**Escherichia coli G/U mismatch-specific DNA glycosylase (mug)**

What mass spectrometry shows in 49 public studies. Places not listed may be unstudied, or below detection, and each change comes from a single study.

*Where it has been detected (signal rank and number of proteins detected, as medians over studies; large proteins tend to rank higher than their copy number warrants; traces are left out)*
- cultured cells (Escherichia coli with Escherichia phage hildybeyeler) — rank 920 of 2400 (1 study)
- cultured cells — rank 860 of 1900 (42 studies, middle half 650 to 1000)
- cultured cells (Escherichia coli with Eggerthella lenta) — rank 890 of 1300 (1 study)
- biofilm — rank 1200 of 2100 (2 studies, 1200 to 1300)
- cultured cells (Escherichia coli with Escherichia virus T7) — rank 1600 of 2700 (1 study)

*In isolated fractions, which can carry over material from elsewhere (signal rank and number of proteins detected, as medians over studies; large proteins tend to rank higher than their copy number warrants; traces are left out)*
- cultured cells, protein aggregates — rank 540 of 2400 (1 study)
- cultured cells, insoluble fraction — rank 550 of 2200 (1 study)
- cultured cells, soluble fraction — rank 620 of 2100 (1 study)

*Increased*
- Escherichia coli BW25113 cultures carrying the pMW118 vector; ssrA deletion vs wild type, both with pMW118 vector: 1.6x (n=3)
- Escherichia coli K-12 cells; editing-deficient IleRS vs wild-type IleRS, both with clpB deletion and valine added: 1.6x (n=4)
- Escherichia coli K-12 cells; editing-deficient IleRS vs wild-type IleRS, both with clpB deletion and norvaline added: 1.7x (n=4)
- Escherichia coli K-12 cells; valine added vs no addition, editing-deficient IleRS with clpB deletion: 1.6x (n=4)
- Escherichia coli K-12 cells; norvaline added vs no addition, editing-deficient IleRS with clpB deletion: 1.6x (n=4)
- Escherichia coli K-12 cells; valine added vs no addition, editing-deficient IleRS: 1.5x (n=4)
- Escherichia coli K-12 DH5α cells grown in M9LB medium; early stationary phase vs exponential phase: 1.3x (n=3)
- OOPS interphase (protein-RNA adducts) from UV-cross-linked Escherichia coli K-12 DH5α cells grown in M9LB medium; early stationary phase vs exponential phase: 1.6x (n=3)
- Escherichia coli ATCC 25922 grown to early stationary phase in Mueller-Hinton broth; nitroxoline-resistant mutant M7 vs wild type: 1.7x (n=4)
- Escherichia coli BLR(DE3) cells grown in Luria Bertani broth; stationary phase (22 h) vs exponential phase (3 h): 4.4x (n=5)

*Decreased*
- Escherichia coli K-12 cells growing in LB; 90 min outgrowth vs stationary phase (0 min): 2.4x (n=2)
- Escherichia coli ATCC 25922 cells grown in LB to early stationary phase; corramycin (0.125x MIC) vs DMSO: 2x (n=4)
- Escherichia coli BW25113 cells grown in M9 minimal medium; glucose plus casamino acids vs glucose only, wild type: 1.7x (n=3)
- Escherichia coli cells grown in M9 minimal medium; glucose plus casamino acids vs glucose only, strain LY177: 2x (n=3)